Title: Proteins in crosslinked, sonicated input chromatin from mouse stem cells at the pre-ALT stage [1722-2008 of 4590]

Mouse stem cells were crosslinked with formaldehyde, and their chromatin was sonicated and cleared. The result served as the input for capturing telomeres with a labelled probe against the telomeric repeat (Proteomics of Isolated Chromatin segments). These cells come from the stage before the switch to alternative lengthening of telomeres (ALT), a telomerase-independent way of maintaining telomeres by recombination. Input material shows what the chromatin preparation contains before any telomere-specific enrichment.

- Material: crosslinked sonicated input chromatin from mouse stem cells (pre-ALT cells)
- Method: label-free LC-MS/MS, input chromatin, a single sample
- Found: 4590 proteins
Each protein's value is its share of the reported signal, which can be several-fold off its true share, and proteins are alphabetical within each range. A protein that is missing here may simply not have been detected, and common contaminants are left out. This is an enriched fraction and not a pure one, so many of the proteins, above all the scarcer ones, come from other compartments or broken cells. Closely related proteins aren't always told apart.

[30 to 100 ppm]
gene,protein,known_location
Aacs,Acetoacetyl-CoA synthetase,cytoplasm and cytosol
Abcc4,ATP-binding cassette sub-family C member 4,basolateral cell membrane and apical cell membrane
Acad11,Acyl-CoA dehydrogenase family member 11,peroxisome and mitochondrion
Acadl,"Long-chain specific acyl-CoA dehydrogenase, mitochondrial",mitochondrion
Acat1,"Acetyl-CoA acetyltransferase, mitochondrial",mitochondrion
Acot13,Acyl-coenzyme A thioesterase 13,cytoplasm and cytosol
Acy1,Aminoacylase-1,cytoplasm
Adnp,Activity-dependent neuroprotector homeobox protein,nucleus and chromosome
Adpgk,ADP-dependent glucokinase,secreted
Aip,AH receptor-interacting protein,cytoplasm
Alad,Delta-aminolevulinic acid dehydratase,cytoplasm and cytosol
Aldh16a1,Aldehyde dehydrogenase family 16 member A1,
Aldh7a1,Alpha-aminoadipic semialdehyde dehydrogenase,cytoplasm and cytosol
Anapc5,Anaphase-promoting complex subunit 5,nucleus and cytoplasm
Araf,Serine/threonine-protein kinase A-Raf,
Arfip1,Arfaptin-1,Golgi
Arhgef18,Rho guanine nucleotide exchange factor 18,cytoplasm and cytoskeleton
Arih1,E3 ubiquitin-protein ligase ARIH1,cytoplasm and nucleus
Arl2,ADP-ribosylation factor-like protein 2,mitochondrion and cytoplasm
Armc8,Armadillo repeat-containing protein 8,nucleus and cytoplasm
Arnt,Aryl hydrocarbon receptor nuclear translocator,nucleus
Atp1b1,Sodium/potassium-transporting ATPase subunit beta-1,cell membrane and apical cell membrane
Blvra,Biliverdin reductase A,cytoplasm and cytosol
Bola1,BolA-like protein 1,mitochondrion
Brat1,Integrator complex assembly factor BRAT1,nucleus and cytoplasm
Carhsp1,Calcium-regulated heat stable protein 1,cytoplasm and p-body
Cbx1,Chromobox protein homolog 1,nucleus
Cc2d1b,Coiled-coil and C2 domain-containing protein 1B,nucleus
Ccdc124,Coiled-coil domain-containing protein 124,cytoplasm and cytoskeleton
Ccnk,Cyclin-K,nucleus
Cd2bp2,CD2 antigen cytoplasmic tail-binding protein 2,cytoplasm and nucleus
Cdc42bpb,Serine/threonine-protein kinase MRCK beta,cytoplasm and cell membrane
Cdkn2aip,CDKN2A-interacting protein,nucleus and nucleoplasm
Cenpv,Centromere protein V,chromosome and centromere
Cfap20,Cilia- and flagella-associated protein 20,nucleus and cytoplasm
Chchd6,MICOS complex subunit Mic25,mitochondrion
Chd2,Chromodomain-helicase-DNA-binding protein 2,nucleus
Cit,Citron Rho-interacting kinase,cytoplasm
Clasp1,CLIP-associating protein 1,cytoplasm and cytoskeleton
Clic4,Chloride intracellular channel protein 4,cytoplasm and cytoskeleton
Clpp,"ATP-dependent Clp protease proteolytic subunit, mitochondrial",mitochondrion
Clpx,"ATP-dependent clpX-like chaperone, mitochondrial",mitochondrion
Cnbp,CCHC-type zinc finger nucleic acid binding protein,nucleus and cytoplasm
Cnpy2,Protein canopy homolog 2,endoplasmic reticulum
Cog6,Conserved oligomeric Golgi complex subunit 6,Golgi
Colgalt1,Procollagen galactosyltransferase 1,endoplasmic reticulum
Cox5a,"Cytochrome c oxidase subunit 5A, mitochondrial",mitochondrion
Cpt2,"Carnitine O-palmitoyltransferase 2, mitochondrial",mitochondrion
Crabp1,Cellular retinoic acid-binding protein 1,cytoplasm
Cryz,Quinone oxidoreductase,cytoplasm
Ctu2,Cytoplasmic tRNA 2-thiolation protein 2,cytoplasm
Cwf19l1,CWF19-like protein 1,
Cyb5a,Cytochrome b5,endoplasmic reticulum and microsome membrane
Dapk1,Death-associated protein kinase 1,
Dbt,"Lipoamide acyltransferase component of branched-chain alpha-keto acid dehydrogenase complex, mitochondrial",mitochondrion
Dcaf1,DDB1- and CUL4-associated factor 1,cytoplasm and nucleus
Ddah1,"N(G),N(G)-dimethylarginine dimethylaminohydrolase 1",
Dhodh,"Dihydroorotate dehydrogenase (quinone), mitochondrial",mitochondrion
Dhrs1,Dehydrogenase/reductase SDR family member 1,endoplasmic reticulum
Dhx33,ATP-dependent RNA helicase DHX33,nucleus and nucleolus
Diaph1,Protein diaphanous homolog 1,cell membrane and cell projection
Dmap1,DNA methyltransferase 1-associated protein 1,nucleus and cytoplasm
Dnajb11,DnaJ homolog subfamily B member 11,endoplasmic reticulum
Dppa4,Developmental pluripotency-associated protein 4,nucleus
Dppa5a/Dppa5b,Developmental pluripotency-associated protein 5A,cytoplasm
Dsp,Desmoplakin,cell junction and desmosome
Dusp3,Dual specificity protein phosphatase 3,nucleus and cytoplasm
Ecpas,Proteasome adapter and scaffold protein ECM29,endoplasmic reticulum and endosome
Efl1,Elongation factor-like GTPase 1,
Eif1/Eif1b,Eukaryotic translation initiation factor 1,cytoplasm
Eif2d,Eukaryotic translation initiation factor 2D,cytoplasm
Eif4enif1,Eukaryotic translation initiation factor 4E transporter,cytoplasm and nucleus
Emc2,ER membrane protein complex subunit 2,endoplasmic reticulum
Emg1,Ribosomal RNA small subunit methyltransferase NEP1,nucleus and nucleolus
Ep300,Histone acetyltransferase p300,cytoplasm and nucleus
Ergic1,Endoplasmic reticulum-Golgi intermediate compartment protein 1,endoplasmic reticulum and Golgi
Esyt1,Extended synaptotagmin-1,endoplasmic reticulum and cell membrane
Exosc7,Exosome complex exonuclease RRP42,nucleus and nucleolus
Fdps,Farnesyl pyrophosphate synthase,cytoplasm
Fkbp8,Peptidyl-prolyl cis-trans isomerase FKBP8,mitochondrion
Flii,Protein flightless-1 homolog,nucleus and cytoplasm
Frg1,Protein FRG1,nucleus and cajal body
Gcc2,GRIP and coiled-coil domain-containing protein 2,cytoplasm and Golgi
Gclm,Glutamate--cysteine ligase regulatory subunit,
Gdi1,Rab GDP dissociation inhibitor alpha,cytoplasm and Golgi
Gfm2,"Ribosome-releasing factor 2, mitochondrial",mitochondrion
Gfus,GDP-L-fucose synthase,
Gigyf2,GRB10-interacting GYF protein 2,
Glyr1,Cytokine-like nuclear factor N-PAC,nucleus and chromosome
Gnl1,Guanine nucleotide-binding protein-like 1,
Gnl2,Nucleolar GTP-binding protein 2,nucleus and nucleolus
Gnl3l,Guanine nucleotide-binding protein-like 3-like protein,nucleus and nucleolus
Gtf2e1,General transcription factor IIE subunit 1,nucleus
Gtf3c5,General transcription factor 3C polypeptide 5,nucleus
Hadh,"Hydroxyacyl-coenzyme A dehydrogenase, mitochondrial",mitochondrion and nucleus
Hdac6,Protein deacetylase HDAC6,cytoplasm and cytoskeleton
Hgs,Hepatocyte growth factor-regulated tyrosine kinase substrate,cytoplasm and early endosome membrane
Hnrnpdl,Heterogeneous nuclear ribonucleoprotein D-like,nucleus and cytoplasm
Hnrnpr,Heterogeneous nuclear ribonucleoprotein Q,
Hs1bp3,HCLS1-binding protein 3,
Hsd17b12,Very-long-chain 3-oxoacyl-CoA reductase,endoplasmic reticulum
Ilkap,Integrin-linked kinase-associated serine/threonine phosphatase 2C,cytoplasm
Ints9,Integrator complex subunit 9,nucleus and cytoplasm
Irf2bpl,Probable E3 ubiquitin-protein ligase IRF2BPL,nucleus
Itga5,Integrin alpha-5,cell membrane and cell junction
Jmjd1c,Probable JmjC domain-containing histone demethylation protein 2C,nucleus
Jmjd6,Bifunctional arginine demethylase and lysyl-hydroxylase JMJD6,nucleus and nucleoplasm
Kdm3a,Lysine-specific demethylase 3A,cytoplasm and nucleus
Kdm5c,Lysine-specific demethylase 5C,nucleus
Kif23,Kinesin-like protein KIF23,nucleus and cytoplasm
Kif4,Chromosome-associated kinesin KIF4,nucleus and chromosome
Knop1,Lysine-rich nucleolar protein 1,nucleus and nucleolus
Lire1,LINE-1 retrotransposable element ORF1 protein,nucleus and nucleolus
Llgl1,Lethal(2) giant larvae protein homolog 1,early endosome membrane and Golgi
Lrp2,Low-density lipoprotein receptor-related protein 2,apical cell membrane and endosome lumen
Luc7l2,Putative RNA-binding protein Luc7-like 2,nucleus and nucleoplasm
Mad2l1,Mitotic spindle assembly checkpoint protein MAD2A,nucleus and chromosome
Maged1,Melanoma-associated antigen D1,nucleus and cytoplasm
Manf,Mesencephalic astrocyte-derived neurotrophic factor,secreted and endoplasmic reticulum
Map2k4,Dual specificity mitogen-activated protein kinase kinase 4,cytoplasm and nucleus
Map4k4,Mitogen-activated protein kinase kinase kinase kinase 4,cytoplasm
Mapk3,Mitogen-activated protein kinase 3,cytoplasm and nucleus
Marf1,Meiosis regulator and mRNA stability factor 1,peroxisome
Mcam,Cell surface glycoprotein MUC18,membrane
Mcm3ap,Germinal-center associated nuclear protein,cytoplasm and nucleus
Mdc1,Mediator of DNA damage checkpoint protein 1,nucleus and chromosome
Med17,Mediator of RNA polymerase II transcription subunit 17,nucleus
Melk,Maternal embryonic leucine zipper kinase,cell membrane
Mlec,Malectin,endoplasmic reticulum
Mrpl1,Large ribosomal subunit protein uL1m,mitochondrion
Mrpl15,Large ribosomal subunit protein uL15m,mitochondrion
Mrpl21,Large ribosomal subunit protein bL21m,mitochondrion
Mrpl41,Large ribosomal subunit protein mL41,mitochondrion
Mrpl46,Large ribosomal subunit protein mL46,mitochondrion
Mrps26,Small ribosomal subunit protein mS26,mitochondrion
Mrps5,Small ribosomal subunit protein uS5m,mitochondrion
Mta1,Metastasis-associated protein MTA1,nucleus and cytoplasm
Mtch2,Mitochondrial carrier homolog 2,mitochondrion
Mtco2,Cytochrome c oxidase subunit 2,mitochondrion
Myh11,Myosin-11,melanosome and cytoplasm
Myo5a,Unconventional myosin-Va,
Naa35,"N-alpha-acetyltransferase 35, NatC auxiliary subunit",cytoplasm
Nbn,Nibrin,nucleus and chromosome
Ncbp2,Nuclear cap-binding protein subunit 2,nucleus and cytoplasm
Ncdn,Neurochondrin,cytoplasm and cytosol
Ndc1,Nucleoporin NDC1,nucleus and nuclear pore complex
Ndufa10,"NADH dehydrogenase [ubiquinone] 1 alpha subcomplex subunit 10, mitochondrial",mitochondrion
Ndufb10,NADH dehydrogenase [ubiquinone] 1 beta subcomplex subunit 10,mitochondrion
Nfs1,Cysteine desulfurase,mitochondrion
Nid1,Nidogen-1,secreted and extracellular space
Npl,N-acetylneuraminate lyase,cytoplasm
Nras/Kras/Hras,GTPase NRas,cell membrane and Golgi
Nucks1,Nuclear ubiquitous casein and cyclin-dependent kinase substrate 1,nucleus and chromosome
Nudcd1,NudC domain-containing protein 1,cytoplasm and nucleus
Nudt9,"ADP-ribose pyrophosphatase, mitochondrial",mitochondrion
Nutf2,Nuclear transport factor 2,cytoplasm and cytosol
P4ha1,Prolyl 4-hydroxylase subunit alpha-1,endoplasmic reticulum
P4ha2,Prolyl 4-hydroxylase subunit alpha-2,endoplasmic reticulum
Pbk,Lymphokine-activated killer T-cell-originated protein kinase,
Pcid2,PCI domain-containing protein 2,cytoplasm and nucleus
Pdcd4,Programmed cell death protein 4,nucleus and cytoplasm
Pde12,"2',5'-phosphodiesterase 12",mitochondrion
Pecam1,Platelet endothelial cell adhesion molecule,cell membrane and membrane raft
Peg10,Retrotransposon-derived protein PEG10,extracellular vesicle membrane and cytoplasm
Pfdn5,Prefoldin subunit 5,nucleus
Pin1,Peptidyl-prolyl cis-trans isomerase NIMA-interacting 1,nucleus and cytoplasm
Pkp2,Plakophilin-2,nucleus and cell junction
Plcg1,"1-phosphatidylinositol 4,5-bisphosphate phosphodiesterase gamma-1",cell projection and lamellipodium
Pmm1,Phosphomannomutase 1,cytoplasm
Pno1,RNA-binding protein PNO1,nucleus and nucleolus
Pold2,DNA polymerase delta subunit 2,nucleus
Pole,DNA polymerase epsilon catalytic subunit A,nucleus
Polr2c,DNA-directed RNA polymerase II subunit RPB3,nucleus
Polr2e,"DNA-directed RNA polymerases I, II, and III subunit RPABC1",nucleus and nucleolus
Polr3a,DNA-directed RNA polymerase,
Ppfia1,Ppfia1 protein,
Ppie,Peptidyl-prolyl cis-trans isomerase E,nucleus
Ppp1r2,Protein phosphatase inhibitor 2,
Ppp6c,Serine/threonine-protein phosphatase 6 catalytic subunit,mitochondrion and cytoplasm
Ppp6r3,Serine/threonine-protein phosphatase 6 regulatory subunit 3,cytoplasm and nucleus
Prim2,DNA primase large subunit,
Prmt3,Protein arginine N-methyltransferase 3,cytoplasm and cytosol
Prmt7,Protein arginine N-methyltransferase 7,cytoplasm and cytosol
Prpf38a,Pre-mRNA-splicing factor 38A,nucleus
Prpsap1,Phosphoribosyl pyrophosphate synthase-associated protein 1,
Ptcd3,Small ribosomal subunit protein mS39,mitochondrion
Ptpn2,Tyrosine-protein phosphatase non-receptor type 2,endoplasmic reticulum and nucleus
Pym1,Partner of Y14 and mago,cytoplasm and nucleus
Qdpr,Dihydropteridine reductase,
Qrich1,Transcriptional regulator QRICH1,nucleus and cytoplasm
Racgap1,Rac GTPase-activating protein 1,nucleus and cytoplasm
Ranbp3,Ran-binding protein 3,cytoplasm and nucleus
Rbm19,Probable RNA-binding protein 19,nucleus and nucleolus
Rbm27,RNA-binding protein 27,cytoplasm and nucleus
Rbm34,RNA-binding protein 34,nucleus and nucleolus
Rcl1,RNA 3'-terminal phosphate cyclase-like protein,nucleus and nucleolus
Renbp,N-acylglucosamine 2-epimerase,
Rer1,Protein RER1,Golgi
Rhot1,Mitochondrial Rho GTPase 1,mitochondrion
Ripk3,Receptor-interacting serine/threonine-protein kinase 3,cytoplasm and cytosol
Rnaseh2a,Ribonuclease H2 subunit A,nucleus
Rnpep,Aminopeptidase B,secreted
Rpa2,Replication protein A 32 kDa subunit,nucleus and pml body
Rpap1,RNA polymerase II-associated protein 1,nucleus
Rpl7l1,Large ribosomal subunit protein uL30-like 1,
Rras2,Ras-related protein R-Ras2,cell membrane and Golgi
Rrp1,Ribosomal RNA processing protein 1 homolog A,nucleus and nucleolus
Rsu1,Ras suppressor protein 1,
Rybp,RING1 and YY1-binding protein,nucleus and cytoplasm
Sall1,Sal-like protein 1,nucleus
Sap130,Histone deacetylase complex subunit SAP130,nucleus
Sbno1,Protein strawberry notch homolog 1,nucleus
Scamp3,Secretory carrier-associated membrane protein 3,membrane
Selenoh,Selenoprotein H,
Sh3gl1,Endophilin-A2,cytoplasm and early endosome membrane
Skic3,Superkiller complex protein 3,cytoplasm and nucleus
Skic8,Superkiller complex protein 8,nucleus and cytoplasm
Slx9,Ribosome biogenesis protein SLX9 homolog,nucleus and nucleolus
Smarcd2,SWI/SNF-related matrix-associated actin-dependent regulator of chromatin subfamily D member 2,nucleus
Smc5,Structural maintenance of chromosomes protein 5,nucleus and chromosome
Snf8,Vacuolar-sorting protein SNF8,cytoplasm and endosome membrane
Snx1,Sorting nexin-1,endosome membrane and Golgi
Sptlc1,Serine palmitoyltransferase 1,endoplasmic reticulum
Srrm1,Serine/arginine repetitive matrix protein 1,nucleus
Ssr1,Translocon-associated protein subunit alpha,endoplasmic reticulum
Ssr4,Translocon-associated protein subunit delta,endoplasmic reticulum
Stag1,Cohesin subunit SA-1,nucleus and chromosome
Stk4,Serine/threonine-protein kinase 4,cytoplasm and nucleus
Stmn2,Stathmin-2,cytoplasm and perinuclear region
Strbp,Spermatid perinuclear RNA-binding protein,cytoplasm and cytoskeleton
Stub1,E3 ubiquitin-protein ligase CHIP,cytoplasm and nucleus
Stx12,Syntaxin-12,endosome membrane and Golgi
Stxbp2,Syntaxin-binding protein 2,
Taf6,Transcription initiation factor TFIID subunit 6,nucleus
Tbl1xr1,F-box-like/WD repeat-containing protein TBL1XR1,nucleus
Tbl2,Transducin beta-like protein 2,
Tcea3,Transcription elongation factor A protein 3,nucleus
Tet1,Methylcytosine dioxygenase TET1,nucleus and chromosome
Tfam,"Transcription factor A, mitochondrial",mitochondrion and nucleus
Tfip11,Tuftelin-interacting protein 11,cytoplasm and nucleus
Thbs1,Thrombospondin-1,secreted and cell surface
Thoc5,THO complex subunit 5 homolog,nucleus and cytoplasm
Thoc6,THO complex subunit 6 homolog,nucleus
Tm9sf3,Transmembrane 9 superfamily member 3,membrane
Tmem11,"Transmembrane protein 11, mitochondrial",mitochondrion
Tmem33,Transmembrane protein 33,endoplasmic reticulum and melanosome
Tns3,Tensin-3,cell junction and focal adhesion
Toe1,Target of EGR1 protein 1,nucleus and nucleolus
Tomm20,Mitochondrial import receptor subunit TOM20 homolog,mitochondrion
Top3b,DNA topoisomerase 3-beta-1,
Tp53bp1,TP53-binding protein 1,nucleus and chromosome
Trim33,E3 ubiquitin-protein ligase TRIM33,nucleus
Triml2,Tripartite motif family-like 2,
Ttf2,Transcription termination factor 2,cytoplasm and nucleus
Twf2,Twinfilin-2,cytoplasm and cytoskeleton
Txndc12,Thioredoxin domain-containing protein 12,endoplasmic reticulum
Ube2c,Ubiquitin-conjugating enzyme E2 C,
Ubfd1,Ubiquitin domain-containing protein UBFD1,
Ubqln4,Ubiquilin-4,nucleus and cytoplasm
Ufl1,E3 UFM1-protein ligase 1,endoplasmic reticulum and cytoplasm
Ufm1,Ubiquitin-fold modifier 1,nucleus and cytoplasm
Unc45a,Protein unc-45 homolog A,cytoplasm and perinuclear region
Uqcrq,Cytochrome b-c1 complex subunit 8,mitochondrion
Usp19,Ubiquitin carboxyl-terminal hydrolase 19,endoplasmic reticulum
Usp24,Ubiquitin carboxyl-terminal hydrolase 24,
Usp32,Ubiquitin carboxyl-terminal hydrolase 32,Golgi
Usp38,Ubiquitin carboxyl-terminal hydrolase 38,cytoplasm and nucleus
Usp39,Ubiquitin carboxyl-terminal hydrolase 39,nucleus
Utp11,Probable U3 small nucleolar RNA-associated protein 11,nucleus and nucleolus
Utp25,U3 small nucleolar RNA-associated protein 25 homolog,nucleus and nucleolus
Vac14,Protein VAC14 homolog,endosome membrane and microsome membrane
Vbp1,Prefoldin subunit 3,cytoplasm and nucleus
Vps26b,Vacuolar protein sorting-associated protein 26B,cytoplasm and membrane
Vps33b,Vacuolar protein sorting-associated protein 33B,late endosome membrane and lysosome
Vps53,Vacuolar protein sorting-associated protein 53 homolog,Golgi and endosome membrane
Washc4,WASH complex subunit 4,early endosome
Washc5,WASH complex subunit 5,cytoplasm and cytosol
Wdr26,WD repeat-containing protein 26,cytoplasm and nucleus
Wdr73,Integrator complex assembly factor WDR73,cytoplasm and cytoskeleton
Wdr74,WD repeat-containing protein 74,nucleus and nucleolus
Wdr76,WD repeat-containing protein 76,
Xrn1,5'-3' exoribonuclease 1,cytoplasm
Yme1l1,ATP-dependent zinc metalloprotease YME1L1,mitochondrion
Zc3h14,Zinc finger CCCH domain-containing protein 14,nucleus
Zdbf2,DBF4-type zinc finger-containing protein 2 homolog,
Znf281,Zinc finger protein 281,nucleus
Zpr1,Zinc finger protein ZPR1,nucleus and cytoplasm